## CHLRE_01g011400v5 Uncharacterized protein in Chlamydomonas reinhardtii

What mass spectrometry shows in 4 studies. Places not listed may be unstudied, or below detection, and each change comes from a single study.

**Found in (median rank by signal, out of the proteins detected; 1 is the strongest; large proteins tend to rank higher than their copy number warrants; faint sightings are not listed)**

cultured cells [no. 4700 of 7100 (3 studies, 3300 to 4700)]

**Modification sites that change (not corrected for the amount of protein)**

S968 phosphorylation (CHLRE_01g011400v5): Chlamydomonas reinhardtii cells grown photoautotrophically in TP medium (strains CC-124, CC-125 and CC-4375 IFT46::YFP) | high light for 24 h vs normal light | 2.4-fold lower (n=12)
T983 phosphorylation (CHLRE_01g011400v5): Chlamydomonas reinhardtii cells grown photoautotrophically in TP medium (strains CC-124, CC-125 and CC-4375 IFT46::YFP) | high light for 24 h vs normal light | 2.8-fold higher (n=12)